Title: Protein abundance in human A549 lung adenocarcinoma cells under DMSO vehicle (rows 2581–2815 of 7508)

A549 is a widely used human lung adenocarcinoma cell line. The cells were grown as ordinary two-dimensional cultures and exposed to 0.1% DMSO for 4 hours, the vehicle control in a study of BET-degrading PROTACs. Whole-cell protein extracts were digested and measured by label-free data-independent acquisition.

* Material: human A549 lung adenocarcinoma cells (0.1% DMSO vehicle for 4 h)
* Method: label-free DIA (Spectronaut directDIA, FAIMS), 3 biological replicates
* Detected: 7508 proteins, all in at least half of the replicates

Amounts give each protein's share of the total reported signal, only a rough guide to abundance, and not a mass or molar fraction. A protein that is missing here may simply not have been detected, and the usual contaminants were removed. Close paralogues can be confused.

Rank,Symbol,Protein,Share (ppm)
2581,CYTH1,Cytohesin-1,42
2582,CUL2,Cullin-2,42
2583,SLC38A2,Sodium-coupled neutral amino acid symporter 2,42
2584,GTF3C1,General transcription factor 3C polypeptide 1,42
2585,HMGA1,High mobility group protein HMG-I/HMG-Y,42
2586,MTHFD2,"Bifunctional methylenetetrahydrofolate dehydrogenase/cyclohydrolase, mitochondrial",42
2587,PAAF1,Proteasomal ATPase-associated factor 1,42
2588,PNPLA6,Patatin-like phospholipase domain-containing protein 6,42
2589,TGFB1I1,Transforming growth factor beta-1-induced transcript 1 protein,41
2590,ITPRIP,"Inositol 1,4,5-trisphosphate receptor-interacting protein",41
2591,SYNE2,Nesprin-2,41
2592,FHL1,Four and a half LIM domains protein 1,41
2593,NXF1,Nuclear RNA export factor 1,41
2594,TLE1,Transducin-like enhancer protein 1,41
2595,PAK1,Serine/threonine-protein kinase PAK 1,41
2596,SYMPK,Symplekin,41
2597,PSMG1,Proteasome assembly chaperone 1,41
2598,ERI1,3'-5' exoribonuclease 1,41
2599,AFG2A,ATPase family gene 2 protein homolog A,41
2600,TYW1,S-adenosyl-L-methionine-dependent tRNA 4-demethylwyosine synthase TYW1,41
2601,PLA2G4B,Cytosolic phospholipase A2 beta,41
2602,AKAP8,A-kinase anchor protein 8,41
2603,RELA,Transcription factor p65,41
2604,CPT2,"Carnitine O-palmitoyltransferase 2, mitochondrial",41
2605,VIPAS39,Spermatogenesis-defective protein 39 homolog,41
2606,PCCA,"Propionyl-CoA carboxylase alpha chain, mitochondrial",41
2607,KIFC3,Kinesin-like protein KIFC3,41
2608,NOL11,Nucleolar protein 11,41
2609,SYNPO,Synaptopodin,41
2610,SCAMP2,Secretory carrier-associated membrane protein 2,41
2611,PKN1,Serine/threonine-protein kinase N1,41
2612,POLR2E,"DNA-directed RNA polymerases I, II, and III subunit RPABC1",41
2613,MAN2A1,Alpha-mannosidase 2,41
2614,RAB32,Ras-related protein Rab-32,41
2615,ARHGAP35,Rho GTPase-activating protein 35,41
2616,PPP4R3A,Serine/threonine-protein phosphatase 4 regulatory subunit 3A,41
2617,UBE2H,Ubiquitin-conjugating enzyme E2 H,41
2618,ASS1,Argininosuccinate synthase,41
2619,SCLY,Selenocysteine lyase,41
2620,STX5,Syntaxin-5,41
2621,CDK9,Cyclin-dependent kinase 9,41
2622,PNO1,RNA-binding protein PNO1,41
2623,PDS5B,Sister chromatid cohesion protein PDS5 homolog B,41
2624,PPP1R10,Serine/threonine-protein phosphatase 1 regulatory subunit 10,41
2625,ABCF3,ATP-binding cassette sub-family F member 3,41
2626,PPP1R18,Phostensin,41
2627,OSBPL8,Oxysterol-binding protein-related protein 8,41
2628,SLC16A3,Monocarboxylate transporter 4,41
2629,GOLGA2,Golgin subfamily A member 2,41
2630,SURF6,Surfeit locus protein 6,41
2631,EXOC6,Exocyst complex component 6,41
2632,STK3,Serine/threonine-protein kinase 3,41
2633,HLTF,Helicase-like transcription factor,41
2634,RDH13,Retinol dehydrogenase 13,40
2635,LYAR,Cell growth-regulating nucleolar protein,40
2636,BACC1,BPTF-associated chromatin complex component 1,40
2637,CENPV,Centromere protein V,40
2638,DLGAP4,Disks large-associated protein 4,40
2639,NCAPH,Condensin complex subunit 2,40
2640,ARHGEF7,Rho guanine nucleotide exchange factor 7,40
2641,SRXN1,Sulfiredoxin-1,40
2642,SMARCE1,SWI/SNF-related matrix-associated actin-dependent regulator of chromatin subfamily E member 1,40
2643,RFC5,Replication factor C subunit 5,40
2644,NLE1,Notchless protein homolog 1,40
2645,BRI3BP,BRI3-binding protein,40
2646,MTX1,Metaxin-1,40
2647,SAMD9,Sterile alpha motif domain-containing protein 9,40
2648,RABGGTA,Geranylgeranyl transferase type-2 subunit alpha,40
2649,SETDB1,Histone-lysine N-methyltransferase SETDB1,40
2650,SRSF11,Serine/arginine-rich splicing factor 11,40
2651,MRPS9,Small ribosomal subunit protein uS9m,40
2652,HEBP2,Heme-binding protein 2,40
2653,HNRNPLL,Heterogeneous nuclear ribonucleoprotein L-like,40
2654,GRAMD1B,Protein Aster-B,40
2655,DECR2,"Peroxisomal 2,4-dienoyl-CoA reductase [(3E)-enoyl-CoA-producing]",40
2656,PSMG2,Proteasome assembly chaperone 2,40
2657,MRPS15,Small ribosomal subunit protein uS15m,40
2658,ASCC3,Activating signal cointegrator 1 complex subunit 3,40
2659,RPP25L,Ribonuclease P protein subunit p25-like protein,40
2660,LSM1,U6 snRNA-associated Sm-like protein LSm1,40
2661,GATD1,Glutamine amidotransferase-like class 1 domain-containing protein 1,40
2662,EMC8,ER membrane protein complex subunit 8,40
2663,TMED1,Transmembrane emp24 domain-containing protein 1,40
2664,MAP3K20,Mitogen-activated protein kinase kinase kinase 20,40
2665,SUPV3L1,"ATP-dependent RNA helicase SUPV3L1, mitochondrial",40
2666,DNTTIP2,Deoxynucleotidyltransferase terminal-interacting protein 2,40
2667,ELMO2,Engulfment and cell motility protein 2,40
2668,MRPL11,Large ribosomal subunit protein uL11m,40
2669,POP4,Ribonuclease P protein subunit p29,40
2670,HS1BP3,HCLS1-binding protein 3,39
2671,MRPS6,Small ribosomal subunit protein bS6m,39
2672,GCNT3,"Beta-1,3-galactosyl-O-glycosyl-glycoprotein beta-1,6-N-acetylglucosaminyltransferase 3",39
2673,IAH1,Isoamyl acetate-hydrolyzing esterase 1 homolog,39
2674,MUC5AC,Mucin-5AC,39
2675,OTUD1,OTU domain-containing protein 1,39
2676,RUSF1,RUS family member 1,39
2677,MTHFS,5-formyltetrahydrofolate cyclo-ligase,39
2678,TRAPPC12,Trafficking protein particle complex subunit 12,39
2679,WDR75,WD repeat-containing protein 75,39
2680,SLC35A4,SLC35A4 upstream open reading frame protein,39
2681,SYVN1,E3 ubiquitin-protein ligase synoviolin,39
2682,RAD23A,UV excision repair protein RAD23 homolog A,39
2683,ESF1,ESF1 homolog,39
2684,ABT1,Activator of basal transcription 1,39
2685,KLC2,Kinesin light chain 2,39
2686,CARS2,"Probable cysteine--tRNA ligase, mitochondrial",39
2687,DHPS,Deoxyhypusine synthase,39
2688,NUDCD3,NudC domain-containing protein 3,39
2689,NCKAP1,Nck-associated protein 1,39
2690,OTUD6B,Deubiquitinase OTUD6B,39
2691,PYCR1,"Pyrroline-5-carboxylate reductase 1, mitochondrial",39
2692,COG7,Conserved oligomeric Golgi complex subunit 7,39
2693,SNX6,Sorting nexin-6,39
2694,CTSC,Dipeptidyl peptidase 1,39
2695,DPY19L1,Protein C-mannosyl-transferase DPY19L1,39
2696,METTL16,RNA N(6)-adenosine-methyltransferase METTL16,39
2697,FAR1,Fatty acyl-CoA reductase 1,39
2698,UAP1L1,UDP-N-acetylhexosamine pyrophosphorylase-like protein 1,38
2699,CASP6,Caspase-6,38
2700,DNAJC19,Mitochondrial import inner membrane translocase subunit TIM14,38
2701,CPPED1,Serine/threonine-protein phosphatase CPPED1,38
2702,SNRPC,U1 small nuclear ribonucleoprotein C,38
2703,PELO,Protein pelota homolog,38
2704,SMYD3,Histone-lysine N-methyltransferase SMYD3,38
2705,GSDMD,Gasdermin-D,38
2706,WASHC2A,WASH complex subunit 2A,38
2707,ABCC4,ATP-binding cassette sub-family C member 4,38
2708,EXOSC4,Exosome complex component RRP41,38
2709,CAMK2D,Calcium/calmodulin-dependent protein kinase type II subunit delta,38
2710,HLA-B,"HLA class I histocompatibility antigen, B alpha chain",38
2711,MTCH1,Mitochondrial carrier homolog 1,38
2712,HIKESHI,Protein Hikeshi,38
2713,TARDBP,TAR DNA-binding protein 43,38
2714,DGKA,Diacylglycerol kinase alpha,38
2715,ITPR2,"Inositol 1,4,5-trisphosphate-gated calcium channel ITPR2",38
2716,CASP8,Caspase-8,38
2717,MGST3,"Glutathione S-transferase 3, mitochondrial",38
2718,GATD3,"Glutamine amidotransferase-like class 1 domain-containing protein 3, mitochondrial",38
2719,MEMO1,Protein MEMO1,38
2720,CHAMP1,Chromosome alignment-maintaining phosphoprotein 1,38
2721,CDC123,Translation initiation factor eIF2 assembly protein,38
2722,PDIA5,Protein disulfide-isomerase A5,38
2723,WDR11,WD repeat-containing protein 11,38
2724,FNBP1L,Formin-binding protein 1-like,38
2725,PYCARD,Apoptosis-associated speck-like protein containing a CARD,38
2726,ARHGEF10,Rho guanine nucleotide exchange factor 10,38
2727,COMMD10,COMM domain-containing protein 10,38
2728,ACADSB,"Short/branched chain specific acyl-CoA dehydrogenase, mitochondrial",38
2729,FKBP8,Peptidyl-prolyl cis-trans isomerase FKBP8,38
2730,ASPSCR1,Tether containing UBX domain for GLUT4,38
2731,PAPOLA,Poly(A) polymerase alpha,38
2732,MOSPD2,Motile sperm domain-containing protein 2,38
2733,LRRFIP1,Leucine-rich repeat flightless-interacting protein 1,38
2734,HDHD3,Haloacid dehalogenase-like hydrolase domain-containing protein 3,38
2735,MAFG,Transcription factor MafG,38
2736,CSTF3,Cleavage stimulation factor subunit 3,38
2737,ATP9B,Probable phospholipid-transporting ATPase IIB,38
2738,ABHD16A,Phosphatidylserine lipase ABHD16A,38
2739,ILKAP,Integrin-linked kinase-associated serine/threonine phosphatase 2C,38
2740,NOP9,Nucleolar protein 9,38
2741,TRAM1,Translocating chain-associated membrane protein 1,38
2742,POF1B,Protein POF1B,38
2743,SIN3A,Paired amphipathic helix protein Sin3a,38
2744,NPC2,NPC intracellular cholesterol transporter 2,37
2745,ENOPH1,Enolase-phosphatase E1,37
2746,KDM5C,Lysine-specific demethylase 5C,37
2747,RBM12B,RNA-binding protein 12B,37
2748,RBKS,Ribokinase,37
2749,ERI3,ERI1 exoribonuclease 3,37
2750,METTL13,eEF1A lysine and N-terminal methyltransferase,37
2751,EXOSC8,Exosome complex component RRP43,37
2752,VPS29,Vacuolar protein sorting-associated protein 29,37
2753,AMIGO2,Amphoterin-induced protein 2,37
2754,RWDD4,RWD domain-containing protein 4,37
2755,BABAM2,BRISC and BRCA1-A complex member 2,37
2756,TXNDC9,Thioredoxin domain-containing protein 9,37
2757,ITPRID2,Protein ITPRID2,37
2758,LSM8,U6 snRNA-associated Sm-like protein LSm8,37
2759,PM20D2,Xaa-Arg dipeptidase,37
2760,MDP1,Magnesium-dependent phosphatase 1,37
2761,JAK1,Tyrosine-protein kinase JAK1,37
2762,B2M,Beta-2-microglobulin,37
2763,SCYL2,SCY1-like protein 2,37
2764,EOGT,EGF domain-specific O-linked N-acetylglucosamine transferase,37
2765,TOLLIP,Toll-interacting protein,37
2766,UTRN,Utrophin,37
2767,SKIC2,Superkiller complex protein 2,37
2768,CMSS1,Protein CMSS1,37
2769,LLGL2,LLGL scribble cell polarity complex component 2,37
2770,RABGAP1,Rab GTPase-activating protein 1,37
2771,TNPO3,Transportin-3,37
2772,SPTLC1,Serine palmitoyltransferase 1,37
2773,SEC24B,Protein transport protein Sec24B,37
2774,NUP43,Nucleoporin Nup43,37
2775,NUDT19,Acyl-coenzyme A diphosphatase NUDT19,37
2776,PLBD2,Putative phospholipase B-like 2,37
2777,EPB41L2,Band 4.1-like protein 2,37
2778,EML1,Echinoderm microtubule-associated protein-like 1,37
2779,CLPP,"ATP-dependent Clp protease proteolytic subunit, mitochondrial",37
2780,BCAR1,Breast cancer anti-estrogen resistance protein 1,37
2781,TMSB4X,Thymosin beta-4,37
2782,NUP188,Nucleoporin NUP188,37
2783,AKAP8L,A-kinase anchor protein 8-like,36
2784,DERL2,Derlin-2,36
2785,HEATR1,HEAT repeat-containing protein 1,36
2786,MCMBP,Mini-chromosome maintenance complex-binding protein,36
2787,RBM10,RNA-binding protein 10,36
2788,P3H1,Prolyl 3-hydroxylase 1,36
2789,VPS18,Vacuolar protein sorting-associated protein 18 homolog,36
2790,CD9,CD9 antigen,36
2791,CLASP2,CLIP-associating protein 2,36
2792,CXorf38,Uncharacterized protein CXorf38,36
2793,CLN6,Ceroid-lipofuscinosis neuronal protein 6,36
2794,LARS2,"Leucine--tRNA ligase, mitochondrial",36
2795,LMAN2L,VIP36-like protein,36
2796,TRMT1L,tRNA (guanine(27)-N(2))-dimethyltransferase,36
2797,L2HGDH,"L-2-hydroxyglutarate dehydrogenase, mitochondrial",36
2798,ANAPC1,Anaphase-promoting complex subunit 1,36
2799,NT5DC3,5'-nucleotidase domain-containing protein 3,36
2800,MAPRE2,Microtubule-associated protein RP/EB family member 2,36
2801,ARAF,Serine/threonine-protein kinase A-Raf,36
2802,DNAJB12,DnaJ homolog subfamily B member 12,36
2803,MAP2K2,Dual specificity mitogen-activated protein kinase kinase 2,36
2804,GPX2,Glutathione peroxidase 2,36
2805,MAP1S,Microtubule-associated protein 1S,36
2806,ANKLE2,Ankyrin repeat and LEM domain-containing protein 2,36
2807,CCNK,Cyclin-K,36
2808,EML2,Echinoderm microtubule-associated protein-like 2,36
2809,HRAS,GTPase HRas,36
2810,POLR1A,DNA-directed RNA polymerase I subunit RPA1,36
2811,SPRYD4,SPRY domain-containing protein 4,36
2812,BAZ2A,Bromodomain adjacent to zinc finger domain protein 2A,36
2813,USP47,Ubiquitin carboxyl-terminal hydrolase 47,36
2814,ODR4,Protein odr-4 homolog,36
2815,SPEN,Msx2-interacting protein,36